## CAPN2, Calpain-2 catalytic subunit in Homo sapiens (entries 1 to 298 of 1194)

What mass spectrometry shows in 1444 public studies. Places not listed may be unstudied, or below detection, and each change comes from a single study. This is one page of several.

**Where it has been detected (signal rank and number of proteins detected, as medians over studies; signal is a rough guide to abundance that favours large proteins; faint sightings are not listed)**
  Tig120 fibroblasts | no. 58 of 3500 (1 study)
  KURAMOCHI cells | no. 79 of 5100 (1 study)
  osteoblasts | no. 98 of 7100 (1 study)
  HFFF-TERT fibroblasts (Homo sapiens with human cytomegalovirus) | no. 93 of 5800 (1 study)
  intestinal epithelial cell monolayers | no. 91 of 5500 (1 study)
  bone marrow stromal stem cells | no. 100 of 3700 (1 study)
  cultured adipocytes | no. 130 of 6000 (1 study)
  hTERT RPE-1 cells | no. 140 of 7100 (3 studies, 97 to 530)
  giant cell tumor of bone cells | no. 160 of 7000 (1 study)
  ES-2 cells | no. 140 of 4800 (1 study)
  MRC-5 cells (Homo sapiens with Simian adenovirus Y25 with Severe acute respiratory syndrome coronavirus 2) | no. 160 of 5900 (1 study)
  HUVEC-CS cells | no. 160 of 5900 (1 study)
  DU145 cells | no. 170 of 6200 (2 studies, 150 to 190)
  lung microvascular endothelial cells | no. 150 of 4600 (1 study)
  low-grade serous ovarian cancer cells | no. 130 of 3400 (1 study)
  meibomian gland carcinoma cells | no. 140 of 3800 (1 study)
  MRC-5 cells | no. 140 of 3500 (3 studies, 130 to 380)
  HCCLM3 cells | no. 180 of 5800 (1 study)
  cultured breast cell line | no. 200 of 6900 (1 study)
  brain microvascular endothelial cells | no. 170 of 4900 (5 studies, 140 to 280)
  cancer-associated fibroblasts | no. 200 of 6700 (2 studies, 200 to 210)
  placenta barrier model | no. 210 of 7000 (1 study)
  ARPE-19 cells | no. 210 of 6600 (2 studies, 200 to 230)
  dental pulp stem cells | no. 170 of 4400 (1 study)
  OKF6/TERT1 cells | no. 170 of 4100 (1 study)
  kidney tubular epithelial cells | no. 260 of 9200 (1 study)
  amnion | no. 130 of 2100 (1 study)
  foreskin fibroblasts | no. 160 of 3000 (3 studies, 110 to 450)
  MDA-MB-231-LM2 cells | no. 220 of 5600 (1 study)
  limbal epithelial stem cells | no. 190 of 4100 (1 study)
  enteroids | no. 230 of 6300 (1 study)
  TT cells | no. 270 of 8100 (1 study)
  A549 cells (Homo sapiens with Influenza B virus) | no. 220 of 5300 (1 study)
  endothelial cells | no. 160 of 2700 (2 studies, 110 to 200)
  BJ-5ta cells | no. 240 of 6400 (1 study)
  air-liquid interface bronchial epithelial cultures (Homo sapiens with Rhinovirus C) | no. 130 of 1900 (1 study)
  cartilage chondrocytes | no. 170 of 3100 (1 study)
  internal thoracic artery endothelial cells | no. 170 of 3000 (1 study)
  aortic smooth muscle cells | no. 220 of 5300 (1 study)
  Patu-T cells | no. 160 of 2800 (1 study)
  astrocytes | no. 200 of 4000 (3 studies, 160 to 660)
  WPMY-1 cells | no. 180 of 3100 (1 study)
  bronchial epithelial cells (Homo sapiens with Severe acute respiratory syndrome-related coronavirus) | no. 240 of 5400 (1 study)
  lung endothelial cells | no. 310 of 8500 (1 study)
  bone marrow mesenchymal stem cells | no. 210 of 4000 (3 studies, 120 to 660)
  A549-hACE2 cells | no. 280 of 6700 (1 study)
  endothelial colony forming cells | no. 310 of 8300 (1 study)
  A549-hACE2 cells (Homo sapiens with Severe acute respiratory syndrome coronavirus 2) | no. 280 of 6700 (1 study)
  CHP-212 cells | no. 150 of 1900 (1 study)
  hepatic stellate cells | no. 280 of 6400 (1 study)
  pancreatic cancer cell lines | no. 200 of 3500 (1 study)
  dermal lymphatic endothelial cells | no. 240 of 4600 (1 study)
  renal proximal tubular epithelial cells (Homo sapiens with BK polyomavirus) | no. 300 of 7500 (1 study)
  urothelial cells | no. 300 of 7500 (1 study)
  HPAC cells | no. 230 of 4300 (2 studies, 170 to 290)
  skin fibroblasts | no. 220 of 3900 (10 studies, middle half 190 to 270)
  RPTEC/TERT1 cells | no. 200 of 3300 (2 studies)
  bone marrow stromal cells | no. 190 of 2800 (2 studies, 160 to 220)
  bone marrow mesenchymal progenitor cells | no. 210 of 3500 (1 study)
  bronchial epithelial cells (Homo sapiens with Severe acute respiratory syndrome coronavirus 2) | no. 260 of 5400 (1 study)
  urothelial cells (Homo sapiens with BK polyomavirus) | no. 310 of 7500 (1 study)
  CD4+CCR6+ T cells | no. 260 of 5000 (1 study)
  prostate cancer organoids | no. 300 of 7100 (1 study)
  liver sinusoidal endothelial cells | no. 300 of 6800 (1 study)
  kidney endothelial cells | no. 340 of 8500 (1 study)
  memory T cells | no. 270 of 5500 (1 study)
  HFFF2 cells | no. 300 of 6700 (1 study)
  brain endothelial cells | no. 340 of 8500 (1 study)
  pericytes | no. 300 of 6500 (1 study)
  renal proximal tubular epithelial cells | no. 330 of 7500 (1 study)
  JHOC-5 cells | no. 310 of 6900 (2 studies, 100 to 520)
  DKFZ-BT40 cells | no. 280 of 5600 (1 study)
  mitral valve | no. 210 of 3000 (1 study)
  mesenchymal stem cells | no. 270 of 4800 (4 studies, 110 to 570)
  metastatic pancreatic ductal adenocarcinoma tumor | no. 320 of 7000 (1 study)
  triple-negative breast cancer cells | no. 190 of 2300 (1 study)
  SGBS preadipocytes | no. 200 of 2600 (1 study)
  H1792 cells | no. 210 of 2900 (1 study)
  HFF-1 cells (Homo sapiens with Monkeypox virus) | no. 220 of 3000 (1 study)
  bronchial epithelial cells | no. 240 of 3700 (3 studies, 180 to 790)
  A549 cells (Homo sapiens with Severe acute respiratory syndrome coronavirus 2) | no. 250 of 4100 (4 studies, 96 to 470)
  A-498 cells | no. 290 of 5300 (2 studies, 280 to 300)
  liver endothelial cells | no. 370 of 8400 (1 study)
  HBEC3-KT cells | no. 270 of 4600 (1 study)
  LM3 cells | no. 290 of 5300 (1 study)
  HFFF-TERT fibroblasts | no. 330 of 6900 (2 studies, 300 to 360)
  HUVEC | no. 320 of 6000 (7 studies, 230 to 500)
  monocytes (Homo sapiens with Zika virus) | no. 220 of 2800 (1 study)
  ECRF24 cells | no. 240 of 3300 (1 study)
  HFFF-TERT fibroblasts (Homo sapiens with Vaccinia virus) | no. 350 of 6900 (2 studies)
  aortic endothelial cells | no. 330 of 6100 (2 studies, 310 to 350)
  bladder cancer cell lines | no. 300 of 4900 (1 study)
  CD8+ T cell clones | no. 230 of 2800 (1 study)
  brown adipocytes | no. 240 of 3100 (1 study)
  cardiac endothelial cells | no. 390 of 8400 (1 study)
  fibroblasts (Homo sapiens with Murine respirovirus) | no. 370 of 7300 (1 study)
  tumor pericytes | no. 330 of 5600 (1 study)
  MDA-MB-231 cells | no. 280 of 4100 (40 studies, middle half 150 to 400)
  SW1990 cells | no. 370 of 7000 (1 study)
  iPSC-derived astrocytes | no. 360 of 6800 (4 studies, 180 to 430)
  ocular surface | no. 180 of 1600 (1 study)
  dermal microvascular endothelial cells | no. 360 of 6700 (2 studies, 300 to 420)
  olfactory neuroepithelial cells | no. 240 of 2900 (1 study)
  BT-549 cells | no. 350 of 5900 (4 studies, 170 to 630)
  Panc 10.05 cells | no. 330 of 5500 (1 study)
  LX-2 cells | no. 390 of 7300 (2 studies, 340 to 430)
  glomeruli | no. 160 of 1200 (4 studies, 150 to 160)
  retinal pigment epithelium | no. 380 of 7100 (1 study)
  THP-1 macrophages (Homo sapiens with Vaccinia virus) | no. 390 of 7200 (1 study)
  NCI-H1568 cells | no. 390 of 7200 (1 study)
  glomerulus | no. 190 of 1600 (6 studies, 95 to 350)
  A549 cells (Homo sapiens with Simian adenovirus Y25 with Severe acute respiratory syndrome coronavirus 2) | no. 370 of 6400 (1 study)
  lung tumor | no. 320 of 4700 (5 studies, 160 to 590)
  1321N1 cells | no. 490 of 11000 (1 study)
  infrarenal aorta | no. 230 of 2300 (1 study)
  skeletal muscle myotubes | no. 280 of 3400 (2 studies, 150 to 400)
  blood outgrowth endothelial cells | no. 430 of 8300 (1 study)
  lentoid bodies | no. 440 of 8700 (1 study)
  organotypic epidermis | no. 390 of 6700 (1 study)
  BxPC-3 cells | no. 280 of 3300 (3 studies, 280 to 440)
  iPSC-derived endothelial cells | no. 400 of 6700 (1 study)
  upper respiratory tract swabs (Homo sapiens with Severe acute respiratory syndrome coronavirus 2) | no. 170 of 1200 (1 study)
  osteosarcoma cells | no. 410 of 7100 (1 study)
  iris | no. 260 of 2800 (1 study)
  pancreatic tumor | no. 350 of 5100 (4 studies, 220 to 450)
  articular chondrocytes | no. 420 of 7200 (1 study)
  A549 cells (Homo sapiens with Human adenovirus C serotype 5) | no. 370 of 5600 (1 study)
  3D bone model | no. 290 of 3300 (1 study)
  intestinal organoid monolayers (Homo sapiens with microbial community) | no. 400 of 6300 (1 study)
  SNU-C5 cells (Homo sapiens with Escherichia coli) | no. 480 of 9100 (1 study)
  fibroblasts (Homo sapiens with human cytomegalovirus) | no. 410 of 6600 (1 study)
  cervical squamous cell carcinoma cells | no. 410 of 6300 (1 study)
  keratinocytes | no. 330 of 4100 (6 studies, 180 to 430)
  Calu-3 cells (Homo sapiens with Severe acute respiratory syndrome coronavirus 2) | no. 440 of 7400 (4 studies, 300 to 640)
  honeycomb cyst airway | no. 310 of 3500 (1 study)
  thoracic aorta | no. 420 of 6800 (1 study)
  PC-3 cells | no. 390 of 5800 (10 studies, middle half 220 to 470)
  bone marrow mesenchymal stromal cells | no. 360 of 4800 (2 studies, 190 to 530)
  cholangiocytes | no. 450 of 7500 (1 study)
  iPSC-derived myoblasts | no. 390 of 5700 (1 study)
  nasal epithelium ALI culture | no. 340 of 4300 (1 study)
  lung | no. 300 of 3400 (9 studies, middle half 260 to 350)
  meningioma | no. 170 of 1100 (3 studies, 140 to 290)
  ACHN cells | no. 310 of 3400 (1 study)
  N/TERT keratinocytes | no. 360 of 4700 (1 study)
  myoblasts (Homo sapiens with Zika virus) | no. 310 of 3300 (1 study)
  pancreatic tumor epithelium | no. 300 of 3200 (1 study)
  stem cell-derived cardiomyocyte aggregates | no. 340 of 4000 (1 study)
  AGS cells | no. 390 of 5300 (3 studies, 320 to 420)
  HFFF-TERT fibroblasts (Homo sapiens with Human betaherpesvirus 5) | no. 450 of 7000 (2 studies, 380 to 530)
  dermal fibroblasts | no. 400 of 5300 (10 studies, middle half 240 to 640)
  LM2 cells | no. 470 of 7400 (1 study)
  fibroblasts | no. 420 of 5700 (6 studies, 210 to 870)
  SNU-C5 cells | no. 490 of 8000 (1 study)
  colon mucosa | no. 340 of 3700 (4 studies, 290 to 430)
  SU.86.86 cells | no. 490 of 7900 (1 study)
  lung adenocarcinoma cells | no. 420 of 5600 (3 studies, 190 to 1400)
  HT-1080 cells | no. 390 of 5000 (5 studies, 290 to 610)
  Hs 766T cells | no. 290 of 2700 (1 study)
  Panc-1 cells | no. 430 of 5900 (7 studies, 220 to 760)
  IGROV1 cells | no. 400 of 5200 (1 study)
  umbilical vein endothelial cells | no. 360 of 4100 (6 studies, 240 to 1100)
  A549-ACE2 cells (Homo sapiens with Severe acute respiratory syndrome-related coronavirus) | no. 430 of 5700 (1 study)
  MIA PaCa-2 cells | no. 410 of 5200 (12 studies, middle half 320 to 490)
  mammary epithelial and breast cancer cell lines | no. 370 of 4300 (1 study)
  pancreatic ductal adenocarcinoma cells | no. 220 of 1400 (1 study)
  A549 cells | no. 450 of 6200 (31 studies, middle half 340 to 610)
  B cells | no. 400 of 4900 (2 studies, 88 to 710)
  cardiac fibroblasts | no. 330 of 3200 (2 studies, 210 to 440)
  valve interstitial cells | no. 510 of 7600 (1 study)
  WI-38 cells | no. 290 of 2500 (1 study)
  NCI-H660 cells | no. 570 of 9500 (1 study)
  KGN cells | no. 380 of 4100 (3 studies, 180 to 440)
  MFM223 and MDA-MB-231 cells | no. 490 of 6900 (1 study)
  monocytes | no. 320 of 2900 (4 studies, 240 to 720)
  coronary artery endothelial cells | no. 370 of 3900 (4 studies, 170 to 1500)
  tear fluid | no. 270 of 2100 (8 studies, middle half 220 to 360)
  cultured cancer cells | no. 540 of 8300 (1 study)
  myoblasts | no. 310 of 2700 (2 studies, 260 to 360)
  menstrual blood-derived mesenchymal stem cells | no. 210 of 1300 (1 study)
  BT-20 cells | no. 460 of 6000 (2 studies, 410 to 520)
  KM12C cells | no. 490 of 6800 (1 study)
  EGI-1 cells | no. 460 of 5800 (1 study)
  MCF10A cells | no. 400 of 4500 (10 studies, middle half 300 to 530)
  PL45 cells | no. 300 of 2500 (1 study)
  OECM-1 cells | no. 490 of 6700 (1 study)
  trophectoderm stem cells | no. 330 of 3000 (1 study)
  nasal epithelium ALI culture (Homo sapiens with Severe acute respiratory syndrome coronavirus 2) | no. 400 of 4300 (1 study)
  DAOY cells | no. 470 of 5900 (2 studies, 460 to 480)
  NCI-H929 cells | no. 570 of 8500 (1 study)
  jejunal enteroids | no. 510 of 6700 (1 study)
  A549 cells (Homo sapiens with Influenza A virus) | no. 520 of 7100 (4 studies, 240 to 1300)
  femoral artery | no. 380 of 3600 (1 study)
  U251 cells | no. 460 of 5400 (3 studies, 250 to 990)
  kidney cortex | no. 430 of 4600 (2 studies, 390 to 470)
  tear fluid and conjunctival cells | no. 210 of 1100 (1 study)
  glioblastoma stem cells | no. 370 of 3400 (1 study)
  PC-3 and PC-3M cells | no. 320 of 2600 (1 study)
  SUM159PT cells | no. 480 of 5600 (5 studies, 380 to 710)
  Hs 578T cells | no. 480 of 5600 (2 studies, 390 to 570)
  CFPAC-1 cells | no. 310 of 2300 (1 study)
  U2OS cells | no. 460 of 5000 (19 studies, middle half 280 to 740)
  HFF-1 cells | no. 450 of 4700 (4 studies, 240 to 570)
  neuroepithelial stem cells | no. 370 of 3200 (1 study)
  pancreatic ductal adenocarcinoma xenograft (Homo sapiens with Mus musculus) | no. 350 of 2800 (1 study)
  anus | no. 340 of 2600 (1 study)
  intermediate monocytes | no. 430 of 4100 (1 study)
  MDA-MB-468 cells | no. 500 of 5600 (5 studies, 220 to 630)
  Capan-2 cells | no. 400 of 3700 (2 studies, 400 to 410)
  SK-BR-3 cells | no. 500 of 5600 (3 studies, 280 to 960)
  HPNE cells | no. 470 of 4900 (1 study)
  UM-UC-3 cells | no. 430 of 4100 (2 studies, 320 to 540)
  U-87 MG cells | no. 490 of 5200 (4 studies, 150 to 1700)
  MelJuSo cells | no. 480 of 5000 (2 studies, 340 to 620)
  UPMD2 cells | no. 380 of 3200 (1 study)
  luminal progenitor cells | no. 520 of 5800 (1 study)
  CHLA-266 cells | no. 360 of 2700 (1 study)
  HEK293A cells | no. 460 of 4400 (1 study)
  synovial fibroblasts | no. 440 of 4100 (2 studies, 130 to 760)
  pericytes (Homo sapiens with Human immunodeficiency virus 1 with Severe acute respiratory syndrome coronavirus 2) | no. 560 of 6500 (1 study)
  ABC-1 cells | no. 400 of 3300 (1 study)
  SCC13 cells | no. 460 of 4400 (1 study)
  WM239A cells | no. 600 of 7200 (1 study)
  BJ fibroblasts | no. 360 of 2500 (1 study)
  kidney tubulointerstitium | no. 590 of 6800 (1 study)
  NCI-H1975 cells | no. 530 of 5500 (2 studies, 350 to 710)
  SK-HEP-1 cells | no. 440 of 3600 (1 study)
  epithelial cells | no. 390 of 2900 (1 study)
  adrenal medulla | no. 360 of 2400 (1 study)
  SK-MEL-147 cells | no. 650 of 8000 (1 study)
  bronchoalveolar lavage fluid | no. 320 of 1900 (4 studies, 290 to 1400)
  OVCAR-8 cells | no. 570 of 6000 (3 studies, 240 to 890)
  anterior lens capsule | no. 550 of 5500 (1 study)
  HPAF-II cells | no. 380 of 2700 (3 studies, 280 to 420)
  TIG-3 cells | no. 610 of 6700 (1 study)
  DKFZ-BT66 cells | no. 560 of 5700 (1 study)
  PSN1 cells | no. 700 of 8900 (1 study)
  pericytes (Homo sapiens with Severe acute respiratory syndrome coronavirus 2) | no. 610 of 6500 (1 study)
  RKO cells | no. 550 of 5200 (9 studies, middle half 460 to 760)
  urothelial tumor cells | no. 460 of 3700 (1 study)
  SW1710 cells | no. 380 of 2500 (1 study)
  pancreatic stroma | no. 340 of 2000 (1 study)
  SK-OV-3 cells | no. 510 of 4400 (4 studies, 140 to 850)
  H1299 cells | no. 660 of 7300 (3 studies, 350 to 730)
  H226 cells | no. 430 of 3100 (1 study)
  colon submucosa/wall | no. 420 of 3000 (1 study)
  Caki-1 cells | no. 360 of 2200 (3 studies, 290 to 570)
  adipose-derived stem cells | no. 430 of 3100 (1 study)
  HCC827 cells | no. 520 of 4500 (2 studies, 140 to 910)
  regulatory T cells | no. 440 of 3100 (1 study)
  A549-ACE2 cells (Homo sapiens with Severe acute respiratory syndrome coronavirus 2) | no. 600 of 5700 (3 studies, 430 to 850)
  pleura | no. 590 of 5500 (1 study)
  BT40 cells | no. 540 of 4600 (1 study)
  BT12 cells | no. 380 of 2400 (1 study)
  podocytes | no. 410 of 2700 (2 studies, 380 to 440)
  small airway | no. 410 of 2600 (1 study)
  lung airway cells | no. 310 of 1500 (1 study)
  786-O cells | no. 350 of 1900 (2 studies, 290 to 400)
  SNU-423 cells | no. 650 of 6600 (1 study)
  KM12L4a cells | no. 600 of 5600 (1 study)
  HCT116 cells | no. 590 of 5400 (32 studies, middle half 440 to 690)
  myotubes | no. 410 of 2500 (3 studies, 400 to 830)
  myospheres | no. 400 of 2500 (1 study)
  glioma stem cells | no. 680 of 7000 (3 studies, 560 to 1500)
  H441 cells | no. 700 of 7600 (3 studies, 290 to 1200)
  SNU-387 cells | no. 640 of 6300 (2 studies, 550 to 740)
  umbilical artery | no. 180 of 500 (1 study)
  skin organoid epidermis | no. 680 of 7100 (1 study)
  Ewing sarcoma xenograft tumors (Homo sapiens with Mus musculus) | no. 610 of 5600 (1 study)
  cytotrophoblast progenitor cells | no. 440 of 2900 (1 study)
  A431 cells | no. 640 of 6200 (4 studies, 280 to 1500)
  A1847 cells | no. 540 of 4400 (1 study)
  CaOV3 cells | no. 580 of 5000 (1 study)
  urinary bladder | no. 560 of 4600 (1 study)
  epithelium overlying fibroblastic foci | no. 410 of 2500 (1 study)
  nasal mucosa | no. 400 of 2400 (2 studies, 390 to 420)
  olfactory bulb | no. 460 of 3000 (2 studies, 440 to 470)
  OVSAHO cells | no. 580 of 5000 (1 study)
  HMEC-1 cells | no. 480 of 3300 (1 study)
  Calu-3 cells | no. 720 of 7400 (2 studies, 340 to 1100)
  HSMM-C3 cells | no. 530 of 4100 (1 study)
  CD3+ T cells | no. 460 of 3100 (1 study)
  SK-N-SH cells (Homo sapiens with Japanese encephalitis virus) | no. 470 of 3200 (1 study)
  SW480 and SW620 cells | no. 500 of 3700 (1 study)
  NCI-H1650 cells | no. 480 of 3300 (1 study)
  AsPC-1 cells | no. 530 of 4000 (3 studies, 460 to 790)
  adipocytes | no. 510 of 3700 (2 studies, 480 to 540)
  pancreatic tumor stroma | no. 370 of 1900 (1 study)
  SK-N-SH cells (Homo sapiens with West Nile virus) | no. 480 of 3200 (1 study)
  Caki-2 cells | no. 480 of 3300 (1 study)
  THP-1 macrophages | no. 580 of 4800 (9 studies, middle half 450 to 770)
  AML blasts | no. 640 of 5800 (2 studies, 560 to 720)
  H1688 cells | no. 400 of 2200 (1 study)
  GSC456 glioblastoma stem cells | no. 710 of 7000 (1 study)
  ovarian tumor | no. 730 of 7300 (3 studies, 530 to 930)
  A431/CCKBR cells | no. 500 of 3500 (1 study)
  QH cells | no. 510 of 3500 (1 study)
  NIH:OVCAR-3 cells | no. 600 of 4900 (1 study)